== Lipid differences between olfactory bulb and cerebral cortex in aged mice ==

The olfactory bulb and the cerebral cortex were dissected from saline-perfused 92-week-old male and female C57BL/6N mice and their lipids compared by reversed-phase LC-MS in positive ion mode. The olfactory bulb receives newborn neurons throughout adult life and sits at the front of the brain, with the olfactory nerve layer as its outermost layer.

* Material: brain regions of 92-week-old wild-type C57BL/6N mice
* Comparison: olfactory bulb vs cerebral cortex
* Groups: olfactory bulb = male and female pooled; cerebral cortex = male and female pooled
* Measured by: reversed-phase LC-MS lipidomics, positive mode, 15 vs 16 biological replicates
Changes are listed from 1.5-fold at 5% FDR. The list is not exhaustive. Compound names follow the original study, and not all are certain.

Of 667 compounds tested, 73 were higher and 69 lower in “olfactory bulb” than in “cerebral cortex”.

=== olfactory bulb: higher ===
* CE 18:1	23x, 15/15 agree, q=1e-12
* PC 40:4	15x, 15/15 agree, q=1e-08
* PS 38:6	7.1x, 15/15 agree, q=2e-15
* CE 22:6	5.9x, 15/15 agree, q=2e-13
* CE 20:5	5.5x, 13/15 agree, q=1e-05
* PC P-38:6 or PC O-38:7	5.3x, 15/15 agree, q=8e-13
* PI 40:6	4.5x, 15/15 agree, q=3e-11
* PC 43:0	3.6x, 13/15 agree, q=0.0002
* PC 42:4	3.5x, 15/15 agree, q=6e-08
* PC 35:5	3.4x, 15/15 agree, q=6e-10
* TG 58:4	3.4x, 14/15 agree, q=0.002
* PC 42:0	3.3x, 14/15 agree, q=0.002
* DG 34:2	3.2x, 14/15 agree, q=0.0006
* PC 16:1_20:4	3.1x, 15/15 agree, q=3e-10
* SHexCer d36:2	3.1x, 15/15 agree, q=4e-09
* PC P-36:5 or PC O-36:6	3x, 15/15 agree, q=1e-09
* CL 34:1_36:2	2.9x, 15/15 agree, q=0.002
* PC 44:0	2.8x, 14/15 agree, q=0.0004
* TG 18:0_18:1_20:3	2.8x, 15/15 agree, q=0.0004
* PE O-35:2 or PE P-35:1	2.6x, 15/15 agree, q=3e-12
* TG 18:1_22:6_22:6	2.6x, 13/15 agree, q=0.02
* PC 16:1_22:6	2.6x, 15/15 agree, q=1e-09
* PI 36:5	2.6x, 15/15 agree, q=2e-08
* PI 38:4	2.5x, 15/15 agree, q=2e-11
* PC 42:6	2.5x, 15/15 agree, q=5e-14
* PC 14:0_14:0	2.5x, 15/15 agree, q=3e-12
* PC 14:0_16:1	2.4x, 15/15 agree, q=4e-13
* PC O-42:2 or PC P-42:1	2.3x, 13/15 agree, q=0.01
* PC 32:2	2.3x, 15/15 agree, q=5e-10
* DG 16:0_22:6	2.3x, 14/15 agree, q=0.04
* PC 36:5	2.2x, 15/15 agree, q=1e-08
* PE 36:5	2.2x, 15/15 agree, q=6e-10
* PC 16:0_22:0	2.1x, 15/15 agree, q=1e-09
* TG 16:0_18:2_18:3	2.1x, 13/15 agree, q=0.03
* PC 46:12	2.1x, 15/15 agree, q=3e-05
* PC P-34:2 or PC O-34:3	2.1x, 15/15 agree, q=8e-09
* SM 34:0;O2	2x, 15/15 agree, q=2e-08
* CE 20:4	2x, 15/15 agree, q=2e-05
* PC 36:0	1.9x, 15/15 agree, q=5e-06
* LPC 22:6	1.9x, 11/15 agree, q=0.05
* Cer 18:2;O2/24:0	1.9x, 14/15 agree, q=0.002
* Cer 34:1;O2	1.9x, 15/15 agree, q=0.0005
* PC 16:0_24:0	1.9x, 14/15 agree, q=0.0005
* PE O-39:1 or PE P-39:0	1.9x, 14/15 agree, q=0.0001
* LPE O-16:1 or LPE P-16:0	1.9x, 15/15 agree, q=5e-05
* PC 58:12	1.9x, 15/15 agree, q=2e-07
* LPC 20:0	1.9x, 15/15 agree, q=0.0001
* PI 38:6	1.9x, 13/15 agree, q=0.0002
* PC 44:6	1.8x, 13/15 agree, q=0.05
* PE O-39:5 or PE P-39:4	1.8x, 15/15 agree, q=0.0002
* PC 18:0_18:0	1.8x, 15/15 agree, q=5e-10
* PC 44:8	1.8x, 15/15 agree, q=0.0003
* TG 16:0_18:1_22:5	1.8x, 13/15 agree, q=0.005
* PC 56:10	1.8x, 15/15 agree, q=0.003
* PE O-37:2 or PE P-37:1	1.7x, 14/15 agree, q=3e-05
* PS 44:9	1.7x, 15/15 agree, q=0.005
* PI 40:4	1.7x, 15/15 agree, q=2e-07
* CAR 22:6	1.7x, 13/15 agree, q=0.0009
* PE 46:10	1.7x, 14/15 agree, q=6e-06
* PC 42:5	1.7x, 15/15 agree, q=2e-07
* TG 16:0_18:2_18:2	1.7x, 13/15 agree, q=0.01
* PS 39:6	1.7x, 15/15 agree, q=7e-05
* PC 41:3	1.7x, 15/15 agree, q=0.005
* PC 22:6_22:6	1.6x, 15/15 agree, q=3e-05
* PC 41:6	1.6x, 15/15 agree, q=2e-07
* PC 16:0_22:5	1.6x, 15/15 agree, q=1e-05
* PE P-20:0_20:4 or PE O-20:1_20:4	1.6x, 15/15 agree, q=2e-05
* SM 18:2;O2/16:0	1.6x, 14/15 agree, q=0.003
* PS 42:4	1.6x, 15/15 agree, q=0.0006
* TG 18:0_20:4_20:4	1.6x, 14/15 agree, q=0.02
* SM 34:1;O3	1.5x, 13/15 agree, q=0.004
* DG 16:0_16:0	1.5x, 14/15 agree, q=6e-06
* PC 20:0_20:4	1.5x, 15/15 agree, q=8e-09

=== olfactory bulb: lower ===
* Sphingosine 20:1	7.4x, 15/15 agree, q=3e-15
* Cer 18:1;O2/24:3	7.2x, 14/15 agree, q=1e-05
* Sphinganine 20:0	6.9x, 14/15 agree, q=4e-09
* HexCer 18:2;O2/20:0	6.2x, 15/15 agree, q=3e-08
* Cer 18:2;O2/18:0	5.9x, 15/15 agree, q=1e-10
* Hex2Cer 18:1;O2/18:0	5.9x, 15/15 agree, q=0.0007
* SM 40:4;O3	5.8x, 15/15 agree, q=2e-05
* SHexCer 18:1;O2/22:1;O	5.3x, 15/15 agree, q=1e-10
* HexCer 18:2;O2/23:0	4.4x, 15/15 agree, q=4e-09
* SHexCer 18:1;O2/24:2	4x, 15/15 agree, q=1e-09
* Cer 20:1;O2/24:1	3.9x, 15/15 agree, q=3e-06
* HexCer 18:1;O2/24:2	3.7x, 15/15 agree, q=2e-08
* Cer 18:2;O2/20:0	3.7x, 15/15 agree, q=3e-10
* SM 18:2;O2/18:0	3.3x, 15/15 agree, q=1e-12
* PC 41:5	2.7x, 15/15 agree, q=4e-10
* HexCer 18:2;O2/18:0	2.6x, 15/15 agree, q=2e-05
* HexCer 18:1;O2/26:0	2.5x, 12/15 agree, q=0.03
* HexCer 18:1;O2/26:5	2.5x, 15/15 agree, q=2e-09
* SHexCer 18:1;O2/16:0	2.4x, 15/15 agree, q=0.0009
* PC O-34:0	2.4x, 15/15 agree, q=9e-16
* SM 36:3;O2	2.4x, 14/15 agree, q=0.0005
* HexCer d46:4	2.3x, 12/15 agree, q=0.03
* DG 17:0_20:4	2.1x, 14/15 agree, q=0.004
* PC 37:0	2.1x, 15/15 agree, q=4e-10
* Cer 20:1;O2/18:0	2.1x, 15/15 agree, q=2e-10
* SHexCer 18:1;O2/20:0;O	2x, 15/15 agree, q=0.0001
* PE O-34:0	2x, 15/15 agree, q=2e-08
* PE O-32:0	1.9x, 15/15 agree, q=6e-07
* Cer 18:1;O2/22:0	1.9x, 12/15 agree, q=0.05
* SHexCer 18:1;O2/22:0	1.9x, 13/15 agree, q=0.01
* HexCer 41:2;O2	1.9x, 12/15 agree, q=0.05
* PC O-36:6 or PC P-36:5	1.9x, 13/15 agree, q=0.002
* SM 18:2;O2/20:0	1.9x, 15/15 agree, q=0.01
* SM 36:1;O2	1.8x, 15/15 agree, q=3e-05
* Cer 18:1;O2/18:0	1.8x, 15/15 agree, q=1e-06
* HexCer 18:1;O2/26:1	1.8x, 14/15 agree, q=0.005
* PE P-18:1_20:2 or PE O-18:2_20:2	1.8x, 15/15 agree, q=2e-07
* HexCer 18:1;O2/20:0	1.8x, 15/15 agree, q=9e-05
* PC O-36:3 or PC P-36:2	1.7x, 15/15 agree, q=0.0001
* LPC O-18:0	1.7x, 13/15 agree, q=0.04
* PC O-38:3 or PC P-38:2	1.7x, 13/15 agree, q=0.02
* DG 18:0_20:1	1.7x, 13/15 agree, q=0.02
* Cer 18:0;O2/18:0	1.7x, 15/15 agree, q=0.0002
* SM 20:1;O2/18:0	1.7x, 15/15 agree, q=8e-10
* SHexCer 18:1;O2/23:0	1.7x, 14/15 agree, q=0.001
* PE 40:7	1.6x, 14/15 agree, q=2e-06
* DG 18:0_20:4	1.6x, 14/15 agree, q=0.0009
* PC 22:0_18:1	1.6x, 13/15 agree, q=0.02
* SM 44:2;O2	1.6x, 15/15 agree, q=0.002
* HexCer 18:1;O2/23:0	1.6x, 13/15 agree, q=0.02
* PS 42:2	1.6x, 14/15 agree, q=0.009
* PC O-36:2 or PC P-36:1	1.6x, 14/15 agree, q=0.003
* SHexCer 18:1;O2/24:0	1.6x, 14/15 agree, q=0.01
* PI-Cer d38:4;O	1.6x, 14/15 agree, q=0.003
* PE P-18:0_24:5 or PE O-18:1_24:5	1.6x, 15/15 agree, q=0.0001
* PE P-38:0 or PE O-38:1	1.6x, 12/15 agree, q=0.01
* HexCer 18:1;O2/22:0	1.6x, 13/15 agree, q=0.03
* PE P-36:2 or PE O-36:3	1.6x, 13/15 agree, q=0.03
* PS 42:10	1.6x, 15/15 agree, q=1e-05
* PS 40:2	1.5x, 11/15 agree, q=0.02
* DG 18:0_18:1	1.5x, 13/15 agree, q=0.04
* PC O-36:1 or PC P-36:0	1.5x, 12/15 agree, q=0.008
* PC 56:6	1.5x, 15/15 agree, q=8e-06
* PE P-18:1_20:3 or PE O-18:2_20:3	1.5x, 15/15 agree, q=0.0006
* PS 22:6_22:6	1.5x, 15/15 agree, q=9e-06
* PC O-38:4 or PC P-38:3	1.5x, 15/15 agree, q=3e-07
* PS 44:12	1.5x, 15/15 agree, q=2e-06
* PE 18:0_20:1	1.5x, 13/15 agree, q=0.001
* PC 37:3	1.5x, 13/15 agree, q=0.007

Cholesteryl esters (CE 18:1, CE 22:6, CE 20:5) are much higher in the olfactory bulb. Many ceramides, hexosylceramides and sulfatides, lipids typical of myelin, are lower there. Because the bulb is covered by meninges and lies against the skull base, some adjacent tissue may contribute to the dissected material.